== KARS1 (Lysine--tRNA ligase) in Oryctolagus cuniculus [G1TKC4] ==

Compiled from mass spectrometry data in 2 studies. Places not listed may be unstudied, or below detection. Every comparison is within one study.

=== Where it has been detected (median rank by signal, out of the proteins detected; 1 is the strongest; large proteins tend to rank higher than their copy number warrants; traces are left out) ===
- heart left ventricle; rank 840 of 4300 (1 study)
- liver (Oryctolagus cuniculus with Rabbit haemorrhagic disease virus); rank 510 of 1200 (1 study)
- liver; rank 520 of 1100 (1 study)